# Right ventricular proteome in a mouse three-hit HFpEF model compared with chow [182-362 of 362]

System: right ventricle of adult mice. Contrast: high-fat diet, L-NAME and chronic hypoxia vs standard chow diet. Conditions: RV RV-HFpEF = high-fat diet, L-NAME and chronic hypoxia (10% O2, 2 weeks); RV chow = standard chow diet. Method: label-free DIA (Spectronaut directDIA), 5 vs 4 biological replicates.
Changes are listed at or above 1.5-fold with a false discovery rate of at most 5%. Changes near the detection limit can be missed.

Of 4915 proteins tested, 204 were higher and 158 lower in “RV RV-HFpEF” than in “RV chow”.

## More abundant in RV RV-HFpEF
Tubb6 (Tubulin beta-6 chain): 1.9x, 5/5 agree, q=0.009; Poldip3 (Polymerase delta-interacting protein 3): 1.8x, 5/5 agree, q=0.05; Icam2 (Intercellular adhesion molecule 2): 1.8x, 5/5 agree, q=0.005; Eml4 (Echinoderm microtubule-associated protein-like 4): 1.8x, 4/4 agree, q=0.03; Farp1 (FERM, ARHGEF and pleckstrin domain-containing protein 1): 1.8x, 5/5 agree, q=0.02; Gimap4 (GTPase IMAP family member 4): 1.8x, 5/5 agree, q=0.002; Gpx7 (Glutathione peroxidase 7): 1.8x, 5/5 agree, q=0.005; Dock6 (Dedicator of cytokinesis protein 6): 1.8x, 5/5 agree, q=0.03; Tpm3-rs7 (Tropomyosin 3, related sequence 7): 1.8x, 5/5 agree, q=0.005; Calu (Calumenin): 1.8x, 5/5 agree, q=0.002; Ptbp1 (Polypyrimidine tract-binding protein 1): 1.8x, 5/5 agree, q=0.0006; Ptms (Parathymosin): 1.8x, 5/5 agree, q=0.004; Myh10 (Myosin-10): 1.8x, 5/5 agree, q=0.004; Aox1 (Aldehyde oxidase 1): 1.8x, 5/5 agree, q=0.008; Lima1 (LIM domain and actin-binding protein 1): 1.8x, 5/5 agree, q=0.003; Tpm3 (Tropomyosin 3, gamma): 1.8x, 5/5 agree, q=0.005; G6pdx (Glucose-6-phosphate 1-dehydrogenase X): 1.8x, 5/5 agree, q=0.03; Niban2 (Protein Niban 2): 1.8x, 5/5 agree, q=0.005.
Psmb8 (Proteasome subunit beta type-8): 1.8x, 5/5 agree, q=0.03; Stmn1 (Stathmin): 1.8x, 5/5 agree, q=0.02; Lsp1 (Lymphocyte-specific protein 1): 1.8x, 5/5 agree, q=0.02; Mxra7 (Matrix-remodeling-associated protein 7): 1.8x, 5/5 agree, q=0.006; Sod3 (Extracellular superoxide dismutase [Cu-Zn]): 1.8x, 5/5 agree, q=0.02; Myef2 (Myelin expression factor 2): 1.7x, 5/5 agree, q=0.04; Filip1l (Filamin A-interacting protein 1-like): 1.7x, 5/5 agree, q=0.03; Cers2 (Ceramide synthase 2): 1.7x, 5/5 agree, q=0.009; Mfge8 (Lactadherin): 1.7x, 5/5 agree, q=0.001; Iqgap1 (Ras GTPase-activating-like protein IQGAP1): 1.7x, 5/5 agree, q=0.001; Colgalt1 (Procollagen galactosyltransferase 1): 1.7x, 5/5 agree, q=0.002; Actn1 (Alpha-actinin-1): 1.7x, 5/5 agree, q=0.04; Pnp (Purine nucleoside phosphorylase): 1.7x, 5/5 agree, q=0.03; Casp8 (Caspase-8): 1.7x, 5/5 agree, q=0.03; Tfrc (Transferrin receptor protein 1): 1.7x, 5/5 agree, q=0.02; Gpatch8 (G patch domain-containing protein 8): 1.7x, 5/5 agree, q=0.02; Arpc1b (Actin-related protein 2/3 complex subunit 1B): 1.7x, 5/5 agree, q=0.006; Myo1b (Unconventional myosin-Ib): 1.7x, 5/5 agree, q=0.002.
Dab2 (Disabled homolog 2): 1.7x, 5/5 agree, q=0.03; Vtn (Vitronectin): 1.7x, 5/5 agree, q=0.05; Carhsp1 (Calcium-regulated heat stable protein 1): 1.7x, 5/5 agree, q=0.02; Ero1a (ERO1-like protein alpha): 1.7x, 5/5 agree, q=0.01; Sp100 (Nuclear antigen Sp100): 1.7x, 5/5 agree, q=0.003; Ptma (Prothymosin alpha): 1.7x, 5/5 agree, q=0.001; Mndal (Myeloid cell nuclear differentiation antigen-like protein): 1.7x, 5/5 agree, q=0.003; Lgals9 (Galectin-9): 1.7x, 5/5 agree, q=0.002; Fen1 (Flap endonuclease 1): 1.7x, 5/5 agree, q=0.04; Cpm (Carboxypeptidase M): 1.7x, 5/5 agree, q=0.01; Tapbp (Tapasin): 1.7x, 5/5 agree, q=0.04; Rcc2 (Protein RCC2): 1.7x, 5/5 agree, q=0.001; Hdac1 (Histone deacetylase 1): 1.7x, 5/5 agree, q=0.007; Myl6 (Myosin light polypeptide 6): 1.6x, 5/5 agree, q=0.02; Vasp (Vasodilator-stimulated phosphoprotein): 1.6x, 5/5 agree, q=0.008; Tmod3 (Tropomodulin-3): 1.6x, 5/5 agree, q=0.005; Clic1 (Chloride intracellular channel protein 1): 1.6x, 5/5 agree, q=0.0006; Snx9 (Sorting nexin-9): 1.6x, 5/5 agree, q=0.03.
Twf1 (Twinfilin-1): 1.6x, 5/5 agree, q=0.003; Cap1 (Adenylyl cyclase-associated protein 1): 1.6x, 5/5 agree, q=0.03; Ctsz (Cathepsin Z): 1.6x, 5/5 agree, q=0.01; Arpc5 (Actin-related protein 2/3 complex subunit 5): 1.6x, 5/5 agree, q=0.004; Abi1 (Abl interactor 1): 1.6x, 5/5 agree, q=0.004; Fkbp5 (Peptidyl-prolyl cis-trans isomerase FKBP5): 1.6x, 5/5 agree, q=0.03; Gnb4 (Guanine nucleotide-binding protein subunit beta-4): 1.6x, 5/5 agree, q=0.01; Ssr3 (Translocon-associated protein subunit gamma): 1.6x, 5/5 agree, q=0.02; Cygb (Cytoglobin): 1.6x, 5/5 agree, q=0.01; Col18a1 (Collagen alpha-1(XVIII) chain): 1.6x, 5/5 agree, q=0.01; Uba7 (Ubiquitin-like modifier-activating enzyme 7): 1.6x, 5/5 agree, q=0.04; Plod1 (Procollagen-lysine,2-oxoglutarate 5-dioxygenase 1): 1.6x, 5/5 agree, q=0.03; Abhd6 (Monoacylglycerol lipase ABHD6): 1.6x, 5/5 agree, q=0.05; Mcam (Cell surface glycoprotein MUC18): 1.6x, 5/5 agree, q=0.003; Mthfd1l (Monofunctional C1-tetrahydrofolate synthase, mitochondrial): 1.6x, 5/5 agree, q=0.05; Itga5 (Integrin alpha-5): 1.6x, 5/5 agree, q=0.007; Cnn3 (Calponin-3): 1.6x, 5/5 agree, q=0.004; Pcdh1 (Protocadherin 1): 1.6x, 5/5 agree, q=0.002.
Rcn3 (Reticulocalbin-3): 1.6x, 5/5 agree, q=0.02; Ckap4 (Cytoskeleton-associated protein 4): 1.6x, 5/5 agree, q=0.007; Pml (Protein PML): 1.6x, 5/5 agree, q=0.009; Xirp2 (Xin actin-binding repeat-containing protein 2): 1.6x, 5/5 agree, q=0.04; Tmtc3 (Protein O-mannosyl-transferase TMTC3): 1.6x, 5/5 agree, q=0.03; Myof (Myoferlin): 1.6x, 5/5 agree, q=0.01; Selenom (Selenoprotein M): 1.6x, 4/4 agree, q=0.04; Sfxn1 (Sideroflexin-1): 1.6x, 5/5 agree, q=0.01; Agpat3 (1-acyl-sn-glycerol-3-phosphate acyltransferase gamma): 1.6x, 5/5 agree, q=0.002; Lrrfip1 (Leucine-rich repeat flightless-interacting protein 1): 1.6x, 5/5 agree, q=0.005; Nes (Nestin): 1.6x, 5/5 agree, q=0.007; Septin9 (Septin-9): 1.6x, 5/5 agree, q=0.009; P4ha1 (Prolyl 4-hydroxylase subunit alpha-1): 1.6x, 5/5 agree, q=0.007; Sec24d (SEC24 homolog D, COPII coat complex component): 1.6x, 5/5 agree, q=0.01; Sdcbp (Syntenin-1): 1.6x, 5/5 agree, q=0.02; Cyfip1 (Cytoplasmic FMR1-interacting protein 1): 1.6x, 5/5 agree, q=0.003; Hapln1 (Hyaluronan and proteoglycan link protein 1): 1.5x, 5/5 agree, q=0.005; Atl3 (Atlastin-3): 1.5x, 5/5 agree, q=0.006.
Septin8 (Septin-8): 1.5x, 5/5 agree, q=0.004; Stat3 (Signal transducer and activator of transcription 3): 1.5x, 5/5 agree, q=0.005; Cfl1 (Cofilin-1): 1.5x, 5/5 agree, q=0.002; Triobp (TRIO and F-actin-binding protein): 1.5x, 5/5 agree, q=0.007; Thy1 (Thy-1 membrane glycoprotein): 1.5x, 5/5 agree, q=0.009; Tcea1 (Transcription elongation factor A protein 1): 1.5x, 5/5 agree, q=0.003; Rpl3 (Large ribosomal subunit protein uL3): 1.5x, 5/5 agree, q=0.007; Stk10 (Serine/threonine-protein kinase 10): 1.5x, 5/5 agree, q=0.02; Arpc4 (Actin-related protein 2/3 complex subunit 4): 1.5x, 5/5 agree, q=0.02; Ifi211 (Interferon-activable protein 211): 1.5x, 5/5 agree, q=0.01; Slfn5 (Schlafen family member 5): 1.5x, 5/5 agree, q=0.008; Actn4 (Alpha-actinin-4): 1.5x, 5/5 agree, q=0.003; Arap1 (Arf-GAP with Rho-GAP domain, ANK repeat and PH domain-containing protein 1): 1.5x, 5/5 agree, q=0.02; Ncbp1 (Nuclear cap-binding protein subunit 1): 1.5x, 5/5 agree, q=0.02; Numb (Protein numb homolog): 1.5x, 5/5 agree, q=0.02; Anxa2 (Annexin A2): 1.5x, 5/5 agree, q=0.005; Uaca (Uveal autoantigen with coiled-coil domains and ankyrin repeats): 1.5x, 5/5 agree, q=0.007; Endod1 (Endonuclease domain-containing 1 protein): 1.5x, 5/5 agree, q=0.02.
Agrn (Agrin): 1.5x, 5/5 agree, q=0.005; Jcad (Junctional cadherin 5-associated protein): 1.5x, 5/5 agree, q=0.02; Prpf40a (Pre-mRNA-processing factor 40 homolog A): 1.5x, 5/5 agree, q=0.02.

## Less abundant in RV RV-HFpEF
Prxl2a (Peroxiredoxin-like 2A): 1.6x, 5/5 agree, q=0.002; Etfrf1 (Electron transfer flavoprotein regulatory factor 1): 1.6x, 5/5 agree, q=0.001; Fdxr (NADPH:adrenodoxin oxidoreductase, mitochondrial): 1.6x, 5/5 agree, q=0.003; Adh1 (Alcohol dehydrogenase 1): 1.6x, 5/5 agree, q=0.01; Acad8 (Isobutyryl-CoA dehydrogenase, mitochondrial): 1.6x, 5/5 agree, q=0.0006; Aldh5a1 (Succinate-semialdehyde dehydrogenase, mitochondrial): 1.6x, 5/5 agree, q=0.003; Higd1a (HIG1 domain family member 1A, mitochondrial): 1.6x, 5/5 agree, q=0.03; Timm9 (Mitochondrial import inner membrane translocase subunit Tim9): 1.6x, 5/5 agree, q=0.005; Ccdc127 (Coiled-coil domain-containing protein 127): 1.6x, 5/5 agree, q=0.005; Art3 (Ecto-ADP-ribosyltransferase 3): 1.6x, 5/5 agree, q=0.0008; Sec31b (Protein transport protein Sec31B): 1.6x, 5/5 agree, q=0.01; Gstk1 (Glutathione S-transferase kappa 1): 1.6x, 5/5 agree, q=0.001; Naxe (NAD(P)H-hydrate epimerase): 1.6x, 5/5 agree, q=0.001; Mtm1 (Myotubularin): 1.6x, 5/5 agree, q=0.002; Macrod1 (ADP-ribose glycohydrolase MACROD1): 1.6x, 5/5 agree, q=0.03; Pde1c (Dual specificity calcium/calmodulin-dependent 3',5'-cyclic nucleotide phosphodiesterase 1C): 1.6x, 5/5 agree, q=0.05; Kyat1 (Kynurenine--oxoglutarate transaminase 1): 1.6x, 5/5 agree, q=0.002; Tmem201 (Transmembrane protein 201): 1.6x, 5/5 agree, q=0.009.
Nudt17 (m7GpppN-mRNA hydrolase NUDT17): 1.6x, 5/5 agree, q=0.02; Slc25a13 (Electrogenic aspartate/glutamate antiporter SLC25A13, mitochondrial): 1.6x, 5/5 agree, q=0.001; Ndufaf8 (NADH dehydrogenase [ubiquinone] 1 alpha subcomplex assembly factor 8): 1.6x, 5/5 agree, q=0.004; Isoc2a (Isochorismatase domain-containing protein 2A): 1.6x, 5/5 agree, q=0.005; Ndrg2 (Protein NDRG2): 1.6x, 5/5 agree, q=0.009; Hscb (HscB iron-sulfur cluster co-chaperone): 1.6x, 5/5 agree, q=0.003; Cbr4 (3-oxoacyl-[acyl-carrier-protein] reductase): 1.6x, 5/5 agree, q=0.004; Mtfmt (Methionyl-tRNA formyltransferase, mitochondrial): 1.6x, 5/5 agree, q=0.04; Eef1akmt1 (EEF1A lysine methyltransferase 1): 1.6x, 5/5 agree, q=0.01; Slc20a2 (Sodium-dependent phosphate transporter 2): 1.6x, 5/5 agree, q=0.008; Chchd5 (Coiled-coil-helix-coiled-coil-helix domain-containing protein 5): 1.6x, 5/5 agree, q=0.008; Mtch2 (Mitochondrial carrier homolog 2): 1.6x, 5/5 agree, q=0.03; Ivns1abp (Influenza virus NS1A-binding protein homolog): 1.6x, 5/5 agree, q=0.006; Ppm1k (Protein phosphatase Mn(2+)-dependent 1K): 1.6x, 5/5 agree, q=0.009; Hsd17b8 ((3R)-3-hydroxyacyl-CoA dehydrogenase): 1.6x, 5/5 agree, q=0.0008; Acad12 (Acyl-Coenzyme A dehydrogenase family, member 12): 1.6x, 5/5 agree, q=0.001; Gpd1l (Glycerol-3-phosphate dehydrogenase 1-like protein): 1.6x, 5/5 agree, q=0.002; Hopx (Homeodomain-only protein): 1.6x, 5/5 agree, q=0.007.
Prob1 (Proline rich basic protein 1): 1.6x, 5/5 agree, q=0.002; Nubpl (Iron-sulfur cluster transfer protein NUBPL): 1.5x, 5/5 agree, q=0.004; Epb41l3 (Band 4.1-like protein 3): 1.5x, 5/5 agree, q=0.03; Plpbp (Pyridoxal phosphate homeostasis protein): 1.5x, 5/5 agree, q=0.008; Sirt5 (NAD-dependent protein deacylase sirtuin-5, mitochondrial): 1.5x, 5/5 agree, q=0.003; Gstz1 (Maleylacetoacetate isomerase): 1.5x, 5/5 agree, q=0.002; Mmut (Methylmalonyl-CoA mutase, mitochondrial): 1.5x, 5/5 agree, q=0.002; Tmlhe (Trimethyllysine dioxygenase, mitochondrial): 1.5x, 5/5 agree, q=0.002; Pdp1 ([Pyruvate dehydrogenase [acetyl-transferring]]-phosphatase 1, mitochondrial): 1.5x, 5/5 agree, q=0.001; Coa6 (Cytochrome c oxidase assembly factor 6 homolog): 1.5x, 5/5 agree, q=0.02; Rrm2b (Ribonucleoside-diphosphate reductase subunit M2 B): 1.5x, 5/5 agree, q=0.02; Ppif (Peptidyl-prolyl cis-trans isomerase F, mitochondrial): 1.5x, 5/5 agree, q=0.02; Mcee (Methylmalonyl-CoA epimerase, mitochondrial): 1.5x, 5/5 agree, q=0.01; Cisd3 (CDGSH iron-sulfur domain-containing protein 3, mitochondrial): 1.5x, 5/5 agree, q=0.02; Aldh2 (Aldehyde dehydrogenase, mitochondrial): 1.5x, 5/5 agree, q=0.0007; Aldh6a1 (Methylmalonate-semialdehyde/malonate-semialdehyde dehydrogenase [acylating], mitochondrial): 1.5x, 5/5 agree, q=0.001; Hebp1 (Heme-binding protein 1): 1.5x, 5/5 agree, q=0.01; Sod2 (Superoxide dismutase [Mn], mitochondrial): 1.5x, 5/5 agree, q=0.001.
Timm10b (Mitochondrial import inner membrane translocase subunit Tim10 B): 1.5x, 5/5 agree, q=0.04; Surf1 (Surfeit locus protein 1): 1.5x, 5/5 agree, q=0.004; Bcat2 (Branched-chain-amino-acid aminotransferase, mitochondrial): 1.5x, 5/5 agree, q=0.006; Pdpr (Pyruvate dehydrogenase phosphatase regulatory subunit, mitochondrial): 1.5x, 5/5 agree, q=0.002; Prodh (Proline dehydrogenase 1, mitochondrial): 1.5x, 5/5 agree, q=0.01; Ggct (Gamma-glutamylcyclotransferase): 1.5x, 5/5 agree, q=0.007; Sdha (Succinate dehydrogenase [ubiquinone] flavoprotein subunit, mitochondrial): 1.5x, 5/5 agree, q=0.01; Nnt (NAD(P) transhydrogenase, mitochondrial): 1.5x, 5/5 agree, q=0.02; Idh2 (Isocitrate dehydrogenase [NADP], mitochondrial): 1.5x, 5/5 agree, q=0.02; Gstp1 (Glutathione S-transferase P 1): 1.5x, 5/5 agree, q=0.003; Scn7a (Sodium channel protein type 7 subunit alpha): 1.5x, 5/5 agree, q=0.03; Thnsl2 (Threonine synthase-like 2): 1.5x, 5/5 agree, q=0.02; Pdhx (Pyruvate dehydrogenase protein X component, mitochondrial): 1.5x, 5/5 agree, q=0.002; Echs1 (Enoyl-CoA hydratase, mitochondrial): 1.5x, 5/5 agree, q=0.001; Pccb (Propionyl-CoA carboxylase beta chain, mitochondrial): 1.5x, 5/5 agree, q=0.003; Armt1 (Damage-control phosphatase ARMT1): 1.5x, 5/5 agree, q=0.009.